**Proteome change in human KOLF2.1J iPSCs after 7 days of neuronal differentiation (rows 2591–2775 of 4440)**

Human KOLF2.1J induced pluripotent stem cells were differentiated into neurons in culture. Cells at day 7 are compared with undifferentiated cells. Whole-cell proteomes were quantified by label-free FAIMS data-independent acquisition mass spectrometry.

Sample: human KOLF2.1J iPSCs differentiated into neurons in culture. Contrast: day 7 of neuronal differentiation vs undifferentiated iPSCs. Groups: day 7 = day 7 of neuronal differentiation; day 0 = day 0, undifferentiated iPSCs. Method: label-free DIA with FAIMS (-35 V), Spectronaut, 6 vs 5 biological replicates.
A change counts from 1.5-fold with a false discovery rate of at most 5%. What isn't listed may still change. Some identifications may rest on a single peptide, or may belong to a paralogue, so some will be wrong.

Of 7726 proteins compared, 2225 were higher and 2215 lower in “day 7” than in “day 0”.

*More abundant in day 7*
Dual specificity tyrosine-phosphorylation-regulated kinase 1A (DYRK1A): 2.5x, 6/6 agree, q=1e-07; Galectin-8 (LGALS8): 2.5x, 6/6 agree, q=2e-06; Mitogen-activated protein kinase kinase kinase kinase 5 (MAP4K5): 2.5x, 6/6 agree, q=4e-08; Kinase suppressor of Ras 1 (KSR1): 2.5x, 6/6 agree, q=1e-05; Retinal rod rhodopsin-sensitive cGMP 3',5'-cyclic phosphodiesterase subunit delta (PDE6D): 2.5x, 6/6 agree, q=0.0008; Ubiquinone biosynthesis monooxygenase COQ6, mitochondrial (COQ6): 2.5x, 6/6 agree, q=4e-08; Syndetin (VPS50): 2.5x, 6/6 agree, q=6e-09; Inositol polyphosphate-5-phosphatase A (INPP5A): 2.5x, 6/6 agree, q=1e-05; Serine/threonine-protein kinase PAK 2 (PAK2): 2.5x, 6/6 agree, q=9e-07; Neural cell adhesion molecule 2 (NCAM2): 2.5x, 6/6 agree, q=0.0005; Protein disulfide-isomerase A5 (PDIA5): 2.5x, 6/6 agree, q=1e-08; WD repeat-containing protein 7 (WDR7): 2.5x, 6/6 agree, q=1e-07; Small glutamine-rich tetratricopeptide repeat-containing protein beta (SGTB): 2.5x, 6/6 agree, q=0.0007; Torsin-2A (TOR2A): 2.5x, 6/6 agree, q=0.0001; Zinc finger SWIM domain-containing protein 8 (ZSWIM8): 2.5x, 6/6 agree, q=7e-06; Neuropilin-1 (NRP1): 2.5x, 6/6 agree, q=0.0004; Galactoside alpha-(1,2)-fucosyltransferase 1 (FUT1): 2.5x, 2/2 agree, q=0.008.
Glypican-6 (GPC6): 2.5x, 6/6 agree, q=0.05; Bromodomain-containing protein 1 (BRD1): 2.5x, 6/6 agree, q=5e-08; Cyclin-Y (CCNY): 2.5x, 6/6 agree, q=0.0003; Echinoderm microtubule-associated protein-like 1 (EML1): 2.5x, 6/6 agree, q=2e-05; Zinc finger BED domain-containing protein 4 (ZBED4): 2.5x, 6/6 agree, q=0.0003; Guanine nucleotide exchange factor VAV3 (VAV3): 2.5x, 6/6 agree, q=5e-08; Tyrosine-protein kinase BAZ1B (BAZ1B): 2.5x, 6/6 agree, q=1e-09; Protein O-linked-mannose beta-1,4-N-acetylglucosaminyltransferase 2 (POMGNT2): 2.5x, 6/6 agree, q=2e-05; Coiled-coil domain-containing protein 93 (CCDC93): 2.5x, 6/6 agree, q=6e-05; ADP-ribosylation factor-like protein 5A (ARL5A): 2.5x, 5/5 agree, q=0.004; Cell surface glycoprotein MUC18 (MCAM): 2.5x, 6/6 agree, q=3e-07; Zinc finger protein 22 (ZNF22): 2.5x, 6/6 agree, q=0.001; Oxaloacetate tautomerase FAHD1, mitochondrial (FAHD1): 2.4x, 6/6 agree, q=6e-06; Tetratricopeptide repeat protein 5 (TTC5): 2.4x, 6/6 agree, q=1e-08; AP-2 complex subunit alpha-2 (AP2A2): 2.4x, 6/6 agree, q=2e-09; Disco-interacting protein 2 homolog B (DIP2B): 2.4x, 6/6 agree, q=1e-05; Acid ceramidase (ASAH1): 2.4x, 6/6 agree, q=3e-07.
Phosphatidylinositol polyphosphate 5-phosphatase type IV (INPP5E): 2.4x, 5/5 agree, q=0.002; Long-chain fatty acid transport protein 1 (SLC27A1): 2.4x, 6/6 agree, q=0.0002; Zinc finger matrin-type protein 4 (ZMAT4): 2.4x, 6/6 agree, q=2e-06; Atypical kinase COQ8A, mitochondrial (COQ8A): 2.4x, 6/6 agree, q=4e-07; Phosphatidylinositol-3,5-bisphosphate 3-phosphatase MTMR6 (MTMR6): 2.4x, 6/6 agree, q=7e-07; Lanosterol synthase (LSS): 2.4x, 6/6 agree, q=4e-09; Guanine nucleotide-binding protein subunit alpha-11 (GNA11): 2.4x, 6/6 agree, q=4e-09; Persulfide dioxygenase ETHE1, mitochondrial (ETHE1): 2.4x, 6/6 agree, q=4e-08; Delta-1-pyrroline-5-carboxylate dehydrogenase, mitochondrial (ALDH4A1): 2.4x, 6/6 agree, q=5e-08; Trifunctional enzyme subunit beta, mitochondrial (HADHB): 2.4x, 6/6 agree, q=7e-10; EARP and GARP complex-interacting protein 1 (EIPR1): 2.4x, 6/6 agree, q=9e-09; La-related protein 7 (LARP7): 2.4x, 6/6 agree, q=5e-09; Tyrosine-protein kinase ABL2 (ABL2): 2.4x, 6/6 agree, q=0.0003; NADH dehydrogenase [ubiquinone] 1 alpha subcomplex subunit 7 (NDUFA7): 2.4x, 6/6 agree, q=1e-06; Synaptic vesicle membrane protein VAT-1 homolog (VAT1): 2.4x, 6/6 agree, q=2e-08; Tripeptidyl-peptidase 1 (TPP1): 2.4x, 6/6 agree, q=1e-06; Transmembrane protein 200A (TMEM200A): 2.4x, 6/6 agree, q=0.009.
Long-chain-fatty-acid--CoA ligase 4 (ACSL4): 2.4x, 6/6 agree, q=2e-09; Ubiquitin-like modifier-activating enzyme 1 (UBA1): 2.4x, 6/6 agree, q=5e-09; Ribokinase (RBKS): 2.4x, 6/6 agree, q=0.004; Solute carrier family 25 member 32 (SLC25A32): 2.4x, 6/6 agree, q=0.0006; Protein XRP2 (RP2): 2.4x, 6/6 agree, q=9e-05; Sorbin and SH3 domain-containing protein 1 (SORBS1): 2.4x, 6/6 agree, q=8e-07; C-Jun-amino-terminal kinase-interacting protein 4 (SPAG9): 2.4x, 6/6 agree, q=8e-07; Serine/threonine-protein kinase 32C (STK32C): 2.4x, 6/6 agree, q=3e-05; Histone acetyltransferase KAT6B (KAT6B): 2.4x, 6/6 agree, q=2e-05; Synaptic vesicle glycoprotein 2A (SV2A): 2.4x, 6/6 agree, q=1e-05; Mitochondrial ribosome-associated GTPase 1 (MTG1): 2.4x, 5/6 agree, q=0.03; NADH dehydrogenase [ubiquinone] 1 alpha subcomplex assembly factor 3 (NDUFAF3): 2.4x, 6/6 agree, q=7e-07; Platelet-activating factor acetylhydrolase IB subunit beta (PAFAH1B1): 2.4x, 6/6 agree, q=6e-09; Disks large homolog 3 (DLG3): 2.4x, 6/6 agree, q=5e-08; Guanine nucleotide-exchange factor SEC12 (PREB): 2.4x, 6/6 agree, q=3e-08; Zinc finger protein 420 (ZNF420): 2.4x, 6/6 agree, q=1e-05; N-acetyl-D-glucosamine kinase (NAGK): 2.4x, 6/6 agree, q=8e-08.
FYVE, RhoGEF and PH domain containing 4 (FGD4): 2.4x, 6/6 agree, q=1e-07; Actin-related protein 2/3 complex subunit 1A (A0A1W2PNV4): 2.4x, 6/6 agree, q=1e-06; Dystrophia myotonica WD repeat-containing protein (DMWD): 2.4x, 6/6 agree, q=5e-05; Transforming growth factor-beta receptor-associated protein 1 (TGFBRAP1): 2.4x, 6/6 agree, q=1e-06; Protein CBFA2T2 (CBFA2T2): 2.4x, 6/6 agree, q=8e-05; Importin-13 (IPO13): 2.4x, 6/6 agree, q=6e-06; RNA binding protein fox-1 homolog 1 (RBFOX1): 2.4x, 6/6 agree, q=6e-05; Disintegrin and metalloproteinase domain-containing protein 9 (ADAM9): 2.4x, 6/6 agree, q=0.0001; Pentatricopeptide repeat-containing protein 1, mitochondrial (ATP5MF-PTCD1): 2.4x, 6/6 agree, q=6e-08; Mitochondrial potassium channel ATP-binding subunit (ABCB8): 2.4x, 6/6 agree, q=0.0008; Protein FAM177A1 (FAM177A1): 2.4x, 6/6 agree, q=5e-05; Cytochrome b5 type B (CYB5B): 2.4x, 6/6 agree, q=2e-05; Zinc finger protein neuro-d4 (DPF1): 2.4x, 6/6 agree, q=0.02; Glucose-6-phosphate 1-dehydrogenase (G6PD): 2.4x, 6/6 agree, q=8e-09; Septin-11 (SEPTIN11): 2.4x, 6/6 agree, q=0.0002; NADH dehydrogenase [ubiquinone] 1 alpha subcomplex subunit 9, mitochondrial (NDUFA9): 2.4x, 6/6 agree, q=2e-06; ATP synthase F(1) complex subunit gamma, mitochondrial (ATP5F1C): 2.4x, 6/6 agree, q=7e-09.
Vacuolar protein sorting-associated protein 8 homolog (VPS8): 2.4x, 6/6 agree, q=1e-05; Embryonal Fyn-associated substrate (EFS): 2.4x, 3/3 agree, q=0.04; Coiled-coil domain-containing protein 22 (CCDC22): 2.4x, 6/6 agree, q=6e-08; Stathmin (STMN1): 2.3x, 6/6 agree, q=8e-06; Membrane-associated phosphatidylinositol transfer protein 1 (PITPNM1): 2.3x, 5/5 agree, q=0.02; GRAM domain-containing protein 4 (GRAMD4): 2.3x, 6/6 agree, q=0.0001; Profilin-2 (PFN2): 2.3x, 6/6 agree, q=2e-07.

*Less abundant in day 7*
Integrin alpha-5 (ITGA5): 2.3x, 6/6 agree, q=0.003; Transcription intermediary factor 1-beta (TRIM28): 2.3x, 6/6 agree, q=2e-08; Replication factor C subunit 5 (RFC5): 2.3x, 6/6 agree, q=3e-07; DDB1- and CUL4-associated factor 15 (DCAF15): 2.3x, 4/4 agree, q=0.0001; Ras GTPase-activating protein nGAP (RASAL2): 2.3x, 6/6 agree, q=0.0007; GATOR2 complex protein WDR59 (WDR59): 2.3x, 6/6 agree, q=3e-06; DnaJ homolog subfamily C member 8 (DNAJC8): 2.3x, 6/6 agree, q=0.004; Tubulinyl-Tyr carboxypeptidase 2 (VASH2): 2.3x, 6/6 agree, q=1e-06; PAN2-PAN3 deadenylation complex subunit PAN3 (PAN3): 2.3x, 6/6 agree, q=0.005; Probable RNA-binding protein 19 (RBM19): 2.3x, 6/6 agree, q=2e-07; Ribosome-recycling factor, mitochondrial (MRRF): 2.2x, 6/6 agree, q=2e-05; Trifunctional purine biosynthetic protein adenosine-3 (GART): 2.2x, 6/6 agree, q=1e-07; Ubiquitin carboxyl-terminal hydrolase 44 (USP44): 2.2x, 5/5 agree, q=0.03; Alpha- and gamma-adaptin-binding protein p34 (AAGAB): 2.2x, 6/6 agree, q=2e-06; NADPH-dependent diflavin oxidoreductase 1 (NDOR1): 2.2x, 6/6 agree, q=0.0001; BolA-like protein 3 (BOLA3): 2.2x, 4/4 agree, q=0.0007; Serine/threonine-protein kinase RIO2 (RIOK2): 2.2x, 5/6 agree, q=0.04; Nucleolar protein 11 (NOL11): 2.2x, 6/6 agree, q=9e-09; Replication protein A 70 kDa DNA-binding subunit (RPA1): 2.2x, 6/6 agree, q=2e-06; Suppressor of SWI4 1 homolog (PPAN): 2.2x, 6/6 agree, q=0.002; NACHT, LRR and PYD domains-containing protein 7 (NLRP7): 2.2x, 6/6 agree, q=2e-08; Protein IWS1 homolog (IWS1): 2.2x, 6/6 agree, q=6e-05.
Calcium uptake protein 2, mitochondrial (MICU2): 2.2x, 6/6 agree, q=0.01; Translationally-controlled tumor protein (TPT1): 2.2x, 6/6 agree, q=7e-05; DNA-directed RNA polymerases I and III subunit RPAC1 (POLR1C): 2.2x, 6/6 agree, q=3e-06; Probable ATP-dependent RNA helicase DDX27 (DDX27): 2.2x, 6/6 agree, q=2e-08; COP9 signalosome complex subunit 3 (COPS3): 2.2x, 6/6 agree, q=2e-05; Geranylgeranyl transferase type-2 subunit beta (RABGGTB): 2.2x, 3/3 agree, q=0.01; Cytoplasmic polyadenylation element-binding protein 1 (H3BNC9): 2.2x, 6/6 agree, q=1e-06; Septin-10 (SEPTIN10): 2.2x, 6/6 agree, q=4e-06; BLOC-2 complex member HPS3 (HPS3): 2.2x, 6/6 agree, q=0.0001; DnaJ homolog subfamily C member 7 (DNAJC7): 2.2x, 6/6 agree, q=2e-09; Rho GTPase-activating protein 1 (ARHGAP1): 2.2x, 6/6 agree, q=1e-07; Double-stranded RNA-binding protein Staufen homolog 1 (STAU1): 2.2x, 6/6 agree, q=1e-07; Elongator complex protein 1 (ELP1): 2.2x, 6/6 agree, q=9e-06; Peptidyl-prolyl cis-trans isomerase D (PPID): 2.2x, 6/6 agree, q=5e-05; G-rich sequence factor 1 (GRSF1): 2.2x, 6/6 agree, q=0.0009; Amyloid-beta A4 precursor protein-binding family A member 3 (APBA3): 2.2x, 6/6 agree, q=1e-06; tRNA (cytosine(72)-C(5))-methyltransferase NSUN6 (NSUN6): 2.2x, 6/6 agree, q=0.0003; Lupus La protein (SSB): 2.2x, 6/6 agree, q=2e-05; Signal peptide peptidase-like 2A (SPPL2A): 2.2x, 6/6 agree, q=1e-05; Stalled ribosome sensor GCN1 (GCN1): 2.2x, 6/6 agree, q=2e-07; Calcyclin-binding protein (CACYBP): 2.2x, 6/6 agree, q=1e-05; Intraflagellar transport protein 81 homolog (IFT81): 2.2x, 5/6 agree, q=0.006.
E3 ubiquitin-protein ligase ZNRF1 (ZNRF1): 2.2x, 6/6 agree, q=0.0002; Proteasome activator complex subunit 2 (PSME2): 2.2x, 6/6 agree, q=0.02; Fructose-bisphosphate aldolase A (ALDOA): 2.2x, 6/6 agree, q=3e-06; Condensin-2 complex subunit G2 (NCAPG2): 2.2x, 6/6 agree, q=0.005; Scaffold protein ILK (ILK): 2.2x, 6/6 agree, q=0.0002; Coatomer subunit epsilon (COPE): 2.2x, 6/6 agree, q=0.0002; Fatty acid synthase (FASN): 2.2x, 6/6 agree, q=8e-09; La-related protein 1 (LARP1): 2.2x, 6/6 agree, q=2e-06; Charged multivesicular body protein 2a (CHMP2A): 2.2x, 5/6 agree, q=0.02; LisH domain-containing protein ARMC9 (ARMC9): 2.2x, 6/6 agree, q=4e-08; Natural resistance-associated macrophage protein 2 (SLC11A2): 2.2x, 6/6 agree, q=0.0008; Deoxycytidylate deaminase (DCTD): 2.2x, 6/6 agree, q=0.002; UDP-galactose translocator (SLC35A2): 2.2x, 6/6 agree, q=0.0006; Utrophin (UTRN): 2.2x, 5/6 agree, q=0.003; TBC1 domain family member 22A (TBC1D22A): 2.2x, 6/6 agree, q=0.0003; DNA transposase THAP9 (THAP9): 2.2x, 3/3 agree, q=0.004; 5-formyltetrahydrofolate cyclo-ligase (MTHFS): 2.2x, 6/6 agree, q=2e-06; Small ribosomal subunit protein uS10 (RPS20): 2.2x, 6/6 agree, q=4e-08; Claudin-12 (CLDN12): 2.2x, 6/6 agree, q=2e-06; Pleckstrin homology domain-containing family J member 1 (PLEKHJ1): 2.2x, 6/6 agree, q=0.04; UDP-glucuronic acid decarboxylase 1 (UXS1): 2.2x, 6/6 agree, q=1e-05; Tensin-3 (TNS3): 2.2x, 6/6 agree, q=3e-05.
Acyl-CoA (8-3)-desaturase (FADS1): 2.2x, 6/6 agree, q=6e-08; Fumarylacetoacetase (FAH): 2.2x, 6/6 agree, q=4e-05; Secretory carrier-associated membrane protein 2 (SCAMP2): 2.2x, 6/6 agree, q=3e-07; Acireductone dioxygenase (ADI1): 2.2x, 6/6 agree, q=0.0002; Periodic tryptophan protein 2 homolog (PWP2): 2.2x, 6/6 agree, q=2e-06; DNA-directed RNA polymerase I subunit RPA1 (POLR1A): 2.2x, 6/6 agree, q=4e-08; Chromodomain-helicase-DNA-binding protein 1-like (CHD1L): 2.2x, 6/6 agree, q=1e-07; N-alpha-acetyltransferase 16, NatA auxiliary subunit (NAA16): 2.2x, 6/6 agree, q=4e-05; Annexin A7 (ANXA7): 2.2x, 6/6 agree, q=9e-07; Potassium calcium-activated channel subfamily N member 2 (KCNN2): 2.2x, 3/3 agree, q=0.002; Nucleolin (NCL): 2.2x, 6/6 agree, q=2e-08; Ras-related protein R-Ras2 (RRAS2): 2.2x, 6/6 agree, q=4e-07; RNA 3'-terminal phosphate cyclase-like protein (RCL1): 2.2x, 6/6 agree, q=3e-06; Serine/threonine-protein kinase RIO1 (RIOK1): 2.2x, 6/6 agree, q=5e-08; CREB-binding protein (CREBBP): 2.2x, 6/6 agree, q=1e-08; Small subunit processome component 20 homolog (UTP20): 2.2x, 6/6 agree, q=6e-07; Immunoglobulin superfamily containing leucine-rich repeat protein 2 (ISLR2): 2.2x, 6/6 agree, q=0.002; Rho guanine nucleotide exchange factor 26 (ARHGEF26): 2.2x, 5/5 agree, q=0.001; Tyrosyl-DNA phosphodiesterase 1 (TDP1): 2.2x, 6/6 agree, q=3e-07; Ribonuclease P protein subunit p25 (RPP25): 2.2x, 3/3 agree, q=0.001; Transcription termination factor 1 (TTF1): 2.2x, 6/6 agree, q=6e-06; Small ribosomal subunit protein eS10 (RPS10): 2.2x, 6/6 agree, q=3e-06.
Glucosamine-6-phosphate deaminase 1 (GNPDA1): 2.2x, 6/6 agree, q=2e-07; Serine/threonine-protein kinase A-Raf (ARAF): 2.2x, 6/6 agree, q=0.0006; E3 ubiquitin-protein ligase E3D (UBE3D): 2.2x, 4/4 agree, q=0.0003; Large ribosomal subunit protein uL11 (RPL12): 2.2x, 6/6 agree, q=2e-06; Aryl hydrocarbon receptor nuclear translocator (ARNT): 2.2x, 6/6 agree, q=0.0001.